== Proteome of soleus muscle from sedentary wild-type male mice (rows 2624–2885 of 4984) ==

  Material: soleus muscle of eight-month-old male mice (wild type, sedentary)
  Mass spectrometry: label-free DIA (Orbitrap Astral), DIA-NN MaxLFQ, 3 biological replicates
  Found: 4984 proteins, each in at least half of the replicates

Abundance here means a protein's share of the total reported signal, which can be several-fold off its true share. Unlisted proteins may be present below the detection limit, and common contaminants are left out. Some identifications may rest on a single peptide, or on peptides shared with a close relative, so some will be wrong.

2624. Nfic	15 ppm
2625. Il1rap	15 ppm
2626. Snrnp40	15 ppm
2627. Calm1/Calm2/Calm3	15 ppm
2628. Pecr	15 ppm
2629. Ubr3	15 ppm
2630. Atg3	15 ppm
2631. Ptma	15 ppm
2632. Ccdc9b	15 ppm
2633. Cstb	15 ppm
2634. Nenf	15 ppm
2635. Pon2	15 ppm
2636. Map1s	15 ppm
2637. Ublcp1	15 ppm
2638. Tmem186	15 ppm
2639. Kank2	15 ppm
2640. Synrg	15 ppm
2641. Hdac1/Hdac2	15 ppm
2642. Ctps1	15 ppm
2643. Snx6/Snx5	15 ppm
2644. Hcfc1	15 ppm
2645. Trim7	15 ppm
2646. Kbtbd13	15 ppm
2647. Stk38	15 ppm
2648. Epm2aip1	15 ppm
2649. Amy1	15 ppm
2650. Larp1	15 ppm
2651. Sncg	15 ppm
2652. Vwa1	15 ppm
2653. Sco2	15 ppm
2654. Supt5h	15 ppm
2655. Adprs	15 ppm
2656. Srp14	15 ppm
2657. Tmed1	15 ppm
2658. Pex10	15 ppm
2659. Plcb3	15 ppm
2660. Nub1	15 ppm
2661. Trappc9	15 ppm
2662. L3hypdh	15 ppm
2663. Pycr3	15 ppm
2664. Trim16	15 ppm
2665. Ddrgk1	15 ppm
2666. Mief1	15 ppm
2667. Agfg1	15 ppm
2668. Mtor	15 ppm
2669. Zw10	15 ppm
2670. Ifi35	15 ppm
2671. Ttc19	15 ppm
2672. Lamtor2	15 ppm
2673. Pigs	15 ppm
2674. Fam98b	15 ppm
2675. Cyp4b1	15 ppm
2676. Vwf	15 ppm
2677. Uqcc1	15 ppm
2678. Trappc2l	15 ppm
2679. Gnpda1	15 ppm
2680. Usp28	15 ppm
2681. Q91V76 – Ester hydrolase C11orf54 homolog	15 ppm
2682. Ccdc25	15 ppm
2683. Tbcel	15 ppm
2684. Mtmr9	15 ppm
2685. Cdk5	15 ppm
2686. Akt2	15 ppm
2687. Endod1	15 ppm
2688. Isca1	15 ppm
2689. Itgav	14 ppm
2690. Akt1/Akt2	14 ppm
2691. Phf2	14 ppm
2692. Afg3l1	14 ppm
2693. Lsm6	14 ppm
2694. Ufsp2	14 ppm
2695. Arl2	14 ppm
2696. Rab24	14 ppm
2697. Mat2b	14 ppm
2698. Lgals3	14 ppm
2699. Chmp1b1/Chmp1b2	14 ppm
2700. Afm	14 ppm
2701. Mfsd10	14 ppm
2702. Dhx29	14 ppm
2703. Dnajc5	14 ppm
2704. Magt1	14 ppm
2705. Syngr1	14 ppm
2706. Ptpn1	14 ppm
2707. Cfi	14 ppm
2708. Srp72	14 ppm
2709. Acly	14 ppm
2710. Vps28	14 ppm
2711. Mydgf	14 ppm
2712. Dpp4	14 ppm
2713. Serpina6	14 ppm
2714. U2af1	14 ppm
2715. Stx4	14 ppm
2716. Cul4b/Cul4a	14 ppm
2717. Use1	14 ppm
2718. Mmgt1	14 ppm
2719. Dlg1	14 ppm
2720. Pithd1	14 ppm
2721. Pacsin1	14 ppm
2722. Lclat1	14 ppm
2723. Tmem160	14 ppm
2724. Igf2r	14 ppm
2725. Tmem33	14 ppm
2726. Tnnt2	14 ppm
2727. Nap1l1	14 ppm
2728. Map2k2	14 ppm
2729. Khdrbs1	14 ppm
2730. Ube2v2	14 ppm
2731. Prkab2	14 ppm
2732. Erc1	14 ppm
2733. Lias	14 ppm
2734. Ptpn3	14 ppm
2735. Myct1	14 ppm
2736. Fcho2	14 ppm
2737. Ccdc127	14 ppm
2738. Bclaf1	14 ppm
2739. Rps29	14 ppm
2740. Filip1	14 ppm
2741. Gga1	14 ppm
2742. Naalad2	14 ppm
2743. Cyfip1	14 ppm
2744. Chmp2b	14 ppm
2745. Esyt2	14 ppm
2746. Ptar1	14 ppm
2747. Sh3glb2	14 ppm
2748. Tjp2	14 ppm
2749. Cyb5a	14 ppm
2750. Tbc1d7	14 ppm
2751. Sec24b	14 ppm
2752. Mrpl35	14 ppm
2753. Gimap4	14 ppm
2754. Fkbp5	14 ppm
2755. Mrps9	14 ppm
2756. Rnf114	14 ppm
2757. Trappc1	14 ppm
2758. Mrps28	14 ppm
2759. Slc28a2	14 ppm
2760. Mrps18c	14 ppm
2761. Cdnf	14 ppm
2762. Aspa	14 ppm
2763. Nrm	14 ppm
2764. Otud7b	14 ppm
2765. Arf6	14 ppm
2766. Naga	14 ppm
2767. Itgb1bp2	14 ppm
2768. Hmgn5	13 ppm
2769. Sec62	13 ppm
2770. Eif2b2	13 ppm
2771. Ppp2r3a	13 ppm
2772. Ranbp2	13 ppm
2773. Ipo4	13 ppm
2774. Ell	13 ppm
2775. Sdhaf1	13 ppm
2776. Rab11fip5	13 ppm
2777. Sec61a2	13 ppm
2778. Smarcc2	13 ppm
2779. Pde4a/Pde4d	13 ppm
2780. Tubg1	13 ppm
2781. Nefh	13 ppm
2782. Ttc9	13 ppm
2783. Bnip1	13 ppm
2784. Abraxas2	13 ppm
2785. Plrg1	13 ppm
2786. Wdr26	13 ppm
2787. Szrd1	13 ppm
2788. Pspc1	13 ppm
2789. Rragc	13 ppm
2790. Rab8b	13 ppm
2791. Urod	13 ppm
2792. Kif1b	13 ppm
2793. Arih2	13 ppm
2794. Ik	13 ppm
2795. Map1a	13 ppm
2796. Mtpap	13 ppm
2797. Tor1b	13 ppm
2798. Acbd5	13 ppm
2799. Abcd2	13 ppm
2800. Pnkp	13 ppm
2801. C7	13 ppm
2802. Top2b	13 ppm
2803. Ptdss2	13 ppm
2804. Rock2	13 ppm
2805. Fbln1	13 ppm
2806. Mark3	13 ppm
2807. Nudcd2	13 ppm
2808. Aebp1	13 ppm
2809. Wipi2	13 ppm
2810. Mtr	13 ppm
2811. F10	13 ppm
2812. Fastkd2	13 ppm
2813. Hebp1	13 ppm
2814. Abcc1	13 ppm
2815. Lpin1	13 ppm
2816. Cacng6	13 ppm
2817. Cep68	13 ppm
2818. Ccdc43	13 ppm
2819. Ogdhl	13 ppm
2820. Btaf1	13 ppm
2821. Ccdc134	13 ppm
2822. Rptor	13 ppm
2823. Ciao3	13 ppm
2824. Emc9	13 ppm
2825. Cyth1	13 ppm
2826. Parp14	13 ppm
2827. Abcf3	13 ppm
2828. Wdr7	13 ppm
2829. Adamtsl5	13 ppm
2830. R3hcc1	13 ppm
2831. Exoc7	13 ppm
2832. Yme1l1	13 ppm
2833. Rwdd1	13 ppm
2834. Efl1	13 ppm
2835. Ehhadh	13 ppm
2836. 0610012G03Rik	13 ppm
2837. Ubxn6	13 ppm
2838. C9	13 ppm
2839. Golga4	13 ppm
2840. Plod1	13 ppm
2841. Ivns1abp	13 ppm
2842. Prrc2c	13 ppm
2843. Stat5b	13 ppm
2844. Gaa	13 ppm
2845. Ndufa11	13 ppm
2846. Tcea3	13 ppm
2847. Nt5c	13 ppm
2848. Pof1b	13 ppm
2849. Matn4	13 ppm
2850. Kif1c	13 ppm
2851. Myg1	13 ppm
2852. Nop58	13 ppm
2853. Ankrd17	13 ppm
2854. Fbxl4	13 ppm
2855. Coro1a	13 ppm
2856. Cd93	13 ppm
2857. Dip2b	13 ppm
2858. Mtmr6	13 ppm
2859. Scfd1	13 ppm
2860. Psmf1	13 ppm
2861. Casp12	13 ppm
2862. Araf/Raf1	13 ppm
2863. Nek9	13 ppm
2864. Gbp9	13 ppm
2865. Sik3	13 ppm
2866. Golga3	13 ppm
2867. Mrpl30	13 ppm
2868. Camk1	13 ppm
2869. Amotl1	13 ppm
2870. Tsnax	13 ppm
2871. Adi1	12 ppm
2872. Hip1	12 ppm
2873. Tceal5	12 ppm
2874. Pym1	12 ppm
2875. Tbc1d24	12 ppm
2876. Cc2d1b	12 ppm
2877. Atp1b3	12 ppm
2878. Rpa1	12 ppm
2879. Ergic1	12 ppm
2880. Tmem230	12 ppm
2881. Otud4	12 ppm
2882. H2-K1	12 ppm
2883. Card19	12 ppm
2884. Smc3	12 ppm
2885. Mrpl54	12 ppm